Title: Mus musculus Hipk1 – Homeodomain-interacting protein kinase 1

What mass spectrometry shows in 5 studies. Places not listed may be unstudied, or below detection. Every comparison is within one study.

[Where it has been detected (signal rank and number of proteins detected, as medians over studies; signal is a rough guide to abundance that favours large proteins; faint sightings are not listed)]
* peritoneal macrophages  rank 2300 of 6800 (1 study)
* somites  rank 5200 of 7500 (1 study)

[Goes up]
* wild-type Citrobacter rodentium infection vs uninfected — intestinal epithelial cells isolated from the colon of mice — 1.3× (n=2)

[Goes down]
* IFN-γ activation vs resting — phagosomes isolated from RAW264.7 mouse macrophages — 2.3× (n=3)

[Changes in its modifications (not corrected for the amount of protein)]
* S1200 phosphorylation (O88904): HBSS starvation (1 h) vs fed DMEM, in ULK1-re-expressing cells — ULK1/ULK2 double knockout mouse embryonic fibroblasts — 1.6× lower (n=5)